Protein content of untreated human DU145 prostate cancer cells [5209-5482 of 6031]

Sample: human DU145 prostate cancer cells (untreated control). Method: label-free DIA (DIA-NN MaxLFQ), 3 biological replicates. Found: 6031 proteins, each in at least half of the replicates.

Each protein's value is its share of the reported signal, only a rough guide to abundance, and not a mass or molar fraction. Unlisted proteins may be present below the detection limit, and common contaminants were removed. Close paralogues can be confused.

- PATZ1 (POZ-, AT hook-, and zinc finger-containing protein 1): 8 ppm
- LAGE3 (EKC/KEOPS complex subunit LAGE3): 8 ppm
- POGK (Pogo transposable element with KRAB domain): 8 ppm, detected in 2 of 3
- CSTF2T (Cleavage stimulation factor subunit 2 tau variant): 8 ppm
- RIOK3 (Serine/threonine-protein kinase RIO3): 8 ppm
- DHTKD1 (2-oxoadipate dehydrogenase complex component E1): 8 ppm
- LOXL2 (Lysyl oxidase homolog 2): 7.9 ppm
- CDK5RAP2 (CDK5 regulatory subunit-associated protein 2): 7.9 ppm
- INO80 (Chromatin-remodeling ATPase INO80): 7.9 ppm
- FOSL1 (Fos-related antigen 1): 7.9 ppm
- KIF13A (Kinesin-like protein KIF13A): 7.9 ppm
- RIOK2 (Serine/threonine-protein kinase RIO2): 7.9 ppm
- TRNP1 (TMF-regulated nuclear protein 1): 7.9 ppm
- CCDC186 (Coiled-coil domain-containing protein 186): 7.9 ppm
- SLC20A2 (Sodium-dependent phosphate transporter 2): 7.8 ppm
- SLU7 (Pre-mRNA-splicing factor SLU7): 7.8 ppm
- FPGT (Fucose-1-phosphate guanylyltransferase): 7.8 ppm
- ANKS3 (Ankyrin repeat and SAM domain-containing protein 3): 7.8 ppm
- RAB33B (Ras-related protein Rab-33B): 7.8 ppm
- CHAF1A (Chromatin assembly factor 1 subunit A): 7.8 ppm
- BRD1 (Bromodomain-containing protein 1): 7.8 ppm
- UVRAG (UV radiation resistance-associated gene protein): 7.8 ppm, detected in 2 of 3
- CAMLG (Guided entry of tail-anchored proteins factor CAMLG): 7.7 ppm
- PHACTR4 (Phosphatase and actin regulator 4): 7.7 ppm
- TOM1L2 (TOM1-like protein 2): 7.7 ppm, detected in 2 of 3
- UGT8 (2-hydroxyacylsphingosine 1-beta-galactosyltransferase): 7.7 ppm
- PIBF1 (Progesterone-induced-blocking factor 1): 7.7 ppm
- C2orf49 (Ashwin): 7.7 ppm, detected in 2 of 3
- CAPN5 (Calpain-5): 7.7 ppm
- DYNC2H1 (Cytoplasmic dynein 2 heavy chain 1): 7.7 ppm
- DYSF (Dysferlin): 7.7 ppm
- TPD52L1 (Tumor protein D53): 7.7 ppm
- FPGS (Folylpolyglutamate synthase, mitochondrial): 7.7 ppm
- PIP4P1 (Type 1 phosphatidylinositol 4,5-bisphosphate 4-phosphatase): 7.7 ppm, detected in 2 of 3
- RRN3 (RNA polymerase I-specific transcription initiation factor RRN3): 7.7 ppm
- BCL10 (B-cell lymphoma/leukemia 10): 7.7 ppm
- ABHD6 (Monoacylglycerol lipase ABHD6): 7.7 ppm, detected in 2 of 3
- DTX3L (E3 ubiquitin-protein ligase DTX3L): 7.6 ppm
- STEEP1 (STING ER exit protein): 7.6 ppm
- CAMKK2 (Calcium/calmodulin-dependent protein kinase kinase 2): 7.6 ppm
- HAUS7 (HAUS augmin-like complex subunit 7): 7.6 ppm
- NFX1 (Transcriptional repressor NF-X1): 7.6 ppm
- THTPA (Thiamine-triphosphatase): 7.6 ppm
- MCCC1 (Methylcrotonoyl-CoA carboxylase subunit alpha, mitochondrial): 7.6 ppm
- LENG8 (Leukocyte receptor cluster member 8): 7.6 ppm
- SHB (SH2 domain-containing adapter protein B): 7.6 ppm
- PRKAR2B (cAMP-dependent protein kinase type II-beta regulatory subunit): 7.6 ppm
- RMI1 (RecQ-mediated genome instability protein 1): 7.6 ppm
- FN3KRP (Ketosamine-3-kinase): 7.6 ppm
- SLC29A2 (Equilibrative nucleoside transporter 2): 7.6 ppm
- TARBP2 (RISC-loading complex subunit TARBP2): 7.6 ppm
- DNAJA4 (DnaJ homolog subfamily A member 4): 7.5 ppm
- SYNJ1 (Synaptojanin-1): 7.5 ppm
- TMEM132A (Transmembrane protein 132A): 7.5 ppm
- EPHB3/EPHB4 (Ephrin type-B receptor 3): 7.5 ppm
- MINDY3 (Ubiquitin carboxyl-terminal hydrolase MINDY-3): 7.5 ppm
- FSAF1 (40S small subunit processome assembly factor 1): 7.5 ppm
- MED6 (Mediator of RNA polymerase II transcription subunit 6): 7.5 ppm
- MROH1 (Maestro heat-like repeat-containing protein family member 1): 7.5 ppm
- ORC1 (Origin recognition complex subunit 1): 7.5 ppm
- KIF15 (Kinesin-like protein KIF15): 7.5 ppm
- YIPF1 (Protein YIPF1): 7.5 ppm
- WWP1 (NEDD4-like E3 ubiquitin-protein ligase WWP1): 7.5 ppm
- PRKAR1B (cAMP-dependent protein kinase type I-beta regulatory subunit): 7.5 ppm
- NDUFB6 (NADH dehydrogenase [ubiquinone] 1 beta subcomplex subunit 6): 7.4 ppm
- RMND1 (Required for meiotic nuclear division protein 1 homolog): 7.4 ppm
- COQ8A (Atypical kinase COQ8A, mitochondrial): 7.4 ppm
- TLK1 (Serine/threonine-protein kinase tousled-like 1): 7.4 ppm
- FOXA1 (Hepatocyte nuclear factor 3-alpha): 7.4 ppm
- CDCA3 (Cell division cycle-associated protein 3): 7.4 ppm
- CDKN2AIP (CDKN2A-interacting protein): 7.4 ppm
- ESPL1 (Separin): 7.4 ppm
- GSTM2 (Glutathione S-transferase Mu 2): 7.4 ppm
- MYCBP2 (E3 ubiquitin-protein ligase MYCBP2): 7.4 ppm
- NSUN4 (5-cytosine rRNA methyltransferase NSUN4): 7.4 ppm, detected in 2 of 3
- FAM83G (Protein FAM83G): 7.4 ppm
- NDOR1 (NADPH-dependent diflavin oxidoreductase 1): 7.4 ppm
- TLCD1 (TLC domain-containing protein 1): 7.3 ppm
- CISD3 (CDGSH iron-sulfur domain-containing protein 3, mitochondrial): 7.3 ppm
- KIAA0930 (Uncharacterized protein KIAA0930): 7.3 ppm, detected in 2 of 3
- DHX32 (Putative pre-mRNA-splicing factor ATP-dependent RNA helicase DHX32): 7.3 ppm
- AMOT (Angiomotin): 7.3 ppm
- ATM (Serine-protein kinase ATM): 7.3 ppm
- ORAI1 (Calcium release-activated calcium channel protein 1): 7.3 ppm
- RRAGA (Ras-related GTP-binding protein A): 7.3 ppm
- TRIM24 (Transcription intermediary factor 1-alpha): 7.3 ppm
- FN1 (Fibronectin): 7.2 ppm
- ZNF148 (Zinc finger protein 148): 7.2 ppm
- NEMP1 (Nuclear envelope integral membrane protein 1): 7.2 ppm
- FAM210B (Protein FAM210B, mitochondrial): 7.2 ppm
- ZNF668 (Zinc finger protein 668): 7.2 ppm
- TTC33 (Tetratricopeptide repeat protein 33): 7.2 ppm
- DCAF5 (DDB1- and CUL4-associated factor 5): 7.2 ppm
- SSH1 (Protein phosphatase Slingshot homolog 1): 7.2 ppm
- GABARAP (Gamma-aminobutyric acid receptor-associated protein): 7.2 ppm
- CDCA5 (Sororin): 7.2 ppm
- PDE4DIP (Myomegalin): 7.2 ppm
- KMT2C (Histone-lysine N-methyltransferase 2C): 7.2 ppm
- SCAP (Sterol regulatory element-binding protein cleavage-activating protein): 7.2 ppm
- TOP3B (DNA topoisomerase 3-beta-1): 7.1 ppm
- LRRC14 (Leucine-rich repeat-containing protein 14): 7.1 ppm
- PTP4A1 (Protein tyrosine phosphatase type IVA 1): 7.1 ppm
- DIAPH3 (Protein diaphanous homolog 3): 7.1 ppm
- WDR89 (WD repeat-containing protein 89): 7.1 ppm
- PHC3 (Polyhomeotic-like protein 3): 7.1 ppm
- FRA10AC1 (Protein FRA10AC1): 7.1 ppm
- CNNM3 (Metal transporter CNNM3): 7.1 ppm
- NPEPL1 (Probable aminopeptidase NPEPL1): 7 ppm
- ZCCHC3 (Zinc finger CCHC domain-containing protein 3): 7 ppm
- CDK5RAP1 (Mitochondrial tRNA methylthiotransferase CDK5RAP1): 7 ppm
- POLR3E (DNA-directed RNA polymerase III subunit RPC5): 7 ppm
- MCAM (Cell surface glycoprotein MUC18): 7 ppm
- MTMR3 (Phosphatidylinositol-3,5-bisphosphate 3-phosphatase MTMR3): 7 ppm
- USP33 (Ubiquitin carboxyl-terminal hydrolase 33): 7 ppm
- VMA22 (Vacuolar ATPase assembly protein VMA22): 7 ppm
- PPIP5K1 (Inositol hexakisphosphate and diphosphoinositol-pentakisphosphate kinase 1): 7 ppm, detected in 2 of 3
- PNPLA8 (Calcium-independent phospholipase A2-gamma): 7 ppm
- HAUS2 (HAUS augmin-like complex subunit 2): 7 ppm
- GFER (FAD-linked sulfhydryl oxidase ALR): 7 ppm
- YOD1 (Ubiquitin thioesterase OTU1): 7 ppm
- MPV17L2 (Mpv17-like protein 2): 7 ppm
- APAF1 (Apoptotic protease-activating factor 1): 7 ppm
- GBP1/GBP2 (Guanylate-binding protein 1): 7 ppm
- COX17 (Cytochrome c oxidase copper chaperone): 7 ppm
- TMED3 (Transmembrane emp24 domain-containing protein 3): 7 ppm
- RNASEH1 (Ribonuclease H1): 7 ppm
- EMSY (BRCA2-interacting transcriptional repressor EMSY): 7 ppm
- COBL (Protein cordon-bleu): 7 ppm
- DCTN5 (Dynactin subunit 5): 6.9 ppm
- LETMD1 (LETM1 domain-containing protein 1): 6.9 ppm
- NSMCE1 (Non-structural maintenance of chromosomes element 1 homolog): 6.9 ppm
- PARS2 (Probable proline--tRNA ligase, mitochondrial): 6.9 ppm, detected in 2 of 3
- KIAA1217 (Sickle tail protein homolog): 6.9 ppm
- ATRX (Transcriptional regulator ATRX): 6.9 ppm
- FUCA2 (Plasma alpha-L-fucosidase): 6.9 ppm
- RAP1GAP2 (Rap1 GTPase-activating protein 2): 6.9 ppm
- RSRC2 (Arginine/serine-rich coiled-coil protein 2): 6.9 ppm
- UNC13B (Protein unc-13 homolog B): 6.9 ppm
- SLC25A52/SLC25A51 (Mitochondrial nicotinamide adenine dinucleotide transporter SLC25A52): 6.9 ppm
- SBF1 (Myotubularin-related protein 5): 6.9 ppm
- RWDD4 (RWD domain-containing protein 4): 6.9 ppm
- FAM76B (Protein FAM76B): 6.9 ppm
- FLYWCH2 (FLYWCH family member 2): 6.8 ppm
- SLC25A25 (Mitochondrial adenyl nucleotide antiporter SLC25A25): 6.8 ppm
- FAM210A (Protein FAM210A): 6.8 ppm
- ALG12 (Dol-P-Man:Man(7)GlcNAc(2)-PP-Dol alpha-1,6-mannosyltransferase): 6.8 ppm
- GEMIN8 (Gem-associated protein 8): 6.8 ppm
- RALGPS2 (Ras-specific guanine nucleotide-releasing factor RalGPS2): 6.8 ppm
- NCOA2 (Nuclear receptor coactivator 2): 6.8 ppm
- FANCG (Fanconi anemia group G protein): 6.7 ppm
- ABLIM1 (Actin-binding LIM protein 1): 6.7 ppm
- MAP4K2 (Mitogen-activated protein kinase kinase kinase kinase 2): 6.7 ppm
- MRS2 (Magnesium transporter MRS2 homolog, mitochondrial): 6.7 ppm
- ZMIZ1 (Zinc finger MIZ domain-containing protein 1): 6.7 ppm
- LCMT2 (tRNA wybutosine-synthesizing protein 4): 6.7 ppm
- FEM1B (Protein fem-1 homolog B): 6.7 ppm
- TEFM (Transcription elongation factor, mitochondrial): 6.7 ppm
- EPHB4 (Ephrin type-B receptor 4): 6.7 ppm
- BMI1 (Polycomb complex protein BMI-1): 6.7 ppm
- FAM111A (Serine protease FAM111A): 6.7 ppm
- PUS3 (tRNA pseudouridine(38/39) synthase): 6.7 ppm, detected in 2 of 3
- ASMTL (Probable bifunctional dTTP/UTP pyrophosphatase/methyltransferase protein): 6.7 ppm
- ZNF609 (Zinc finger protein 609): 6.7 ppm
- TRIM3 (Tripartite motif-containing protein 3): 6.7 ppm
- ABHD15 (Protein ABHD15): 6.7 ppm
- PPP1R9B (Neurabin-2): 6.6 ppm
- TEX2 (Testis-expressed protein 2): 6.6 ppm
- TLE5 (TLE family member 5): 6.6 ppm, detected in 2 of 3
- RBM47 (RNA-binding protein 47): 6.6 ppm
- PRAF2 (PRA1 family protein 2): 6.6 ppm, detected in 2 of 3
- TIPIN (TIMELESS-interacting protein): 6.6 ppm
- SMG6 (Telomerase-binding protein EST1A): 6.6 ppm, detected in 2 of 3
- PTPRJ (Receptor-type tyrosine-protein phosphatase eta): 6.6 ppm
- RPS6KA5 (Ribosomal protein S6 kinase alpha-5): 6.6 ppm
- DGKA (Diacylglycerol kinase alpha): 6.6 ppm
- TVP23C (Golgi apparatus membrane protein TVP23 homolog C): 6.6 ppm
- ISCU (Iron-sulfur cluster assembly enzyme ISCU): 6.6 ppm
- EEF2K (Eukaryotic elongation factor 2 kinase): 6.6 ppm
- DTWD2 (tRNA-uridine aminocarboxypropyltransferase 2): 6.6 ppm, detected in 2 of 3
- NHS (Actin remodeling regulator NHS): 6.5 ppm
- GNB1L (Guanine nucleotide-binding protein subunit beta-like protein 1): 6.5 ppm
- TAF1B (TATA box-binding protein-associated factor RNA polymerase I subunit B): 6.5 ppm
- AHDC1 (Transcription factor Gibbin): 6.5 ppm
- ASAP1 (Arf-GAP with SH3 domain, ANK repeat and PH domain-containing protein 1): 6.5 ppm
- OXR1 (Oxidation resistance protein 1): 6.5 ppm
- PRDM10 (PR domain zinc finger protein 10): 6.5 ppm
- RPUSD3 (Mitochondrial mRNA pseudouridine synthase RPUSD3): 6.5 ppm
- TNRC6B (Trinucleotide repeat-containing gene 6B protein): 6.5 ppm
- LGALS8 (Galectin-8): 6.5 ppm, detected in 2 of 3
- CASTOR2 (Cytosolic arginine sensor for mTORC1 subunit 2): 6.5 ppm
- APPL2 (DCC-interacting protein 13-beta): 6.5 ppm
- CHD7 (Chromodomain-helicase-DNA-binding protein 7): 6.5 ppm
- PDP1 ([Pyruvate dehydrogenase [acetyl-transferring]]-phosphatase 1, mitochondrial): 6.5 ppm
- SIPA1L3 (Signal-induced proliferation-associated 1-like protein 3): 6.4 ppm
- MAPK7 (Mitogen-activated protein kinase 7): 6.4 ppm
- RAD17 (Cell cycle checkpoint protein RAD17): 6.4 ppm
- ATRN (Attractin): 6.4 ppm
- MELK (Maternal embryonic leucine zipper kinase): 6.4 ppm
- FAIM (Fas apoptotic inhibitory molecule 1): 6.4 ppm
- MTM1 (Myotubularin): 6.4 ppm
- SFT2D3 (Vesicle transport protein SFT2C): 6.4 ppm
- ZNF346 (Zinc finger protein 346): 6.4 ppm
- ZNF451 (E3 SUMO-protein ligase ZNF451): 6.4 ppm
- WDFY3 (WD repeat and FYVE domain-containing protein 3): 6.4 ppm
- COX14 (Cytochrome c oxidase assembly protein COX14): 6.3 ppm
- GPATCH1 (G patch domain-containing protein 1): 6.3 ppm
- ELF1 (ETS-related transcription factor Elf-1): 6.3 ppm
- MASTL (Serine/threonine-protein kinase greatwall): 6.3 ppm
- CYP4F11 (Cytochrome P450 4F11): 6.3 ppm
- FBXO45 (F-box/SPRY domain-containing protein 1): 6.3 ppm
- ATAT1 (Alpha-tubulin N-acetyltransferase 1): 6.3 ppm
- PARP10 (Protein mono-ADP-ribosyltransferase PARP10): 6.3 ppm
- CCM2 (Cerebral cavernous malformations 2 protein): 6.3 ppm
- SHROOM1 (Protein Shroom1): 6.3 ppm
- GDPGP1 (GDP-D-glucose phosphorylase 1): 6.3 ppm
- TRAPPC10 (Trafficking protein particle complex subunit 10): 6.3 ppm
- PCBD2 (Pterin-4-alpha-carbinolamine dehydratase 2): 6.3 ppm
- PPP3R1 (Calcineurin subunit B type 1): 6.2 ppm
- CCPG1 (Cell cycle progression protein 1): 6.2 ppm
- PTCD2 (Pentatricopeptide repeat-containing protein 2, mitochondrial): 6.2 ppm
- SLC12A9 (Solute carrier family 12 member 9): 6.2 ppm
- KIF3B (Kinesin-like protein KIF3B): 6.2 ppm
- SLC30A6 (Zinc transporter 6): 6.2 ppm
- ETV3 (ETS translocation variant 3): 6.2 ppm
- TEDC1 (Tubulin epsilon and delta complex protein 1): 6.2 ppm
- MACROD1 (ADP-ribose glycohydrolase MACROD1): 6.2 ppm
- CROT (Peroxisomal carnitine O-octanoyltransferase): 6.2 ppm, detected in 2 of 3
- ZHX1 (Zinc fingers and homeoboxes protein 1): 6.2 ppm
- STBD1 (Starch-binding domain-containing protein 1): 6.2 ppm
- GRPEL2 (GrpE protein homolog 2, mitochondrial): 6.2 ppm
- TRAFD1 (TRAF-type zinc finger domain-containing protein 1): 6.2 ppm
- NEPRO (Nucleolus and neural progenitor protein): 6.2 ppm
- PAXIP1 (PAX-interacting protein 1): 6.2 ppm
- PPHLN1 (Periphilin-1): 6.2 ppm
- TDRP (Testis development-related protein): 6.2 ppm
- SF3B5 (Splicing factor 3B subunit 5): 6.1 ppm
- SFT2D1 (Vesicle transport protein SFT2A): 6.1 ppm
- BRF1 (Transcription factor IIIB 90 kDa subunit): 6.1 ppm
- FOSL2 (Fos-related antigen 2): 6.1 ppm
- IQSEC1 (IQ motif and SEC7 domain-containing protein 1): 6.1 ppm
- STING1 (Stimulator of interferon genes protein): 6.1 ppm, detected in 2 of 3
- PISD (Phosphatidylserine decarboxylase proenzyme, mitochondrial): 6.1 ppm
- PIK3R1 (Phosphatidylinositol 3-kinase regulatory subunit alpha): 6.1 ppm
- XPA (DNA repair protein complementing XP-A cells): 6.1 ppm
- KBTBD2 (Kelch repeat and BTB domain-containing protein 2): 6.1 ppm
- TTC7B (Tetratricopeptide repeat protein 7B): 6.1 ppm
- MARK3 (MAP/microtubule affinity-regulating kinase 3): 6.1 ppm
- NUDT12 (NAD-capped RNA hydrolase NUDT12): 6 ppm
- SEL1L3 (Protein sel-1 homolog 3): 6 ppm
- CLN5 (Bis(monoacylglycero)phosphate synthase CLN5): 6 ppm
- TCF12 (Transcription factor 12): 6 ppm
- ICE2 (Little elongation complex subunit 2): 6 ppm
- AP3M2 (AP-3 complex subunit mu-2): 5.9 ppm
- RAB17 (Ras-related protein Rab-17): 5.9 ppm, detected in 2 of 3
- PTRH1 (Peptidyl-tRNA hydrolase): 5.9 ppm
- ZSWIM8 (Zinc finger SWIM domain-containing protein 8): 5.9 ppm, detected in 2 of 3
- PDK1 ([Pyruvate dehydrogenase (acetyl-transferring)] kinase isozyme 1, mitochondrial): 5.9 ppm, detected in 2 of 3
- SLC25A44 (Solute carrier family 25 member 44): 5.9 ppm
- NFKBIE (NF-kappa-B inhibitor epsilon): 5.9 ppm
- DDX59 (Probable ATP-dependent RNA helicase DDX59): 5.9 ppm
- SNX5 (Sorting nexin-5): 5.9 ppm
- PALD1 (Paladin): 5.9 ppm
- OBSL1 (Obscurin-like protein 1): 5.9 ppm
- MTERF4 (Transcription termination factor 4, mitochondrial): 5.9 ppm
- MLYCD (Malonyl-CoA decarboxylase, mitochondrial): 5.9 ppm
- DOCK11 (Dedicator of cytokinesis protein 11): 5.8 ppm
- FBXO11 (F-box only protein 11): 5.8 ppm
- ZNF281 (Zinc finger protein 281): 5.8 ppm
- C8orf33 (UPF0488 protein C8orf33): 5.8 ppm
- DUS1L (tRNA-dihydrouridine(16/17) synthase [NAD(P)(+)]-like): 5.8 ppm
- ARHGAP27 (Rho GTPase-activating protein 27): 5.8 ppm
- CCDC85C (Coiled-coil domain-containing protein 85C): 5.8 ppm
- CD68 (Macrosialin): 5.8 ppm
- CLGN (Calmegin): 5.8 ppm, detected in 2 of 3